## Pseudomonas aeruginosa opdT – Tyrosine porin OpdT

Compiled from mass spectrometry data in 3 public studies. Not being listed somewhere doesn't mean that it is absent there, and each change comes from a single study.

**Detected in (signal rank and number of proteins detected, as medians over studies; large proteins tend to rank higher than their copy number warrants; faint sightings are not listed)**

- cultured cells (Pseudomonas aeruginosa with Pseudomonas phage WCHPA-P1)	rank 430 of 3400 (1 study)
- intracellular in epithelial cells (Pseudomonas aeruginosa with Homo sapiens)	rank 990 of 4200 (1 study)

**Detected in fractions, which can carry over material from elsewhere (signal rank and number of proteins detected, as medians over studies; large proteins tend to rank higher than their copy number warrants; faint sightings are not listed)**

- cultured cells, membranes	rank 8 of 430 (1 study)
- cultured cells, extracellular vesicles	rank 30 of 1200 (1 study)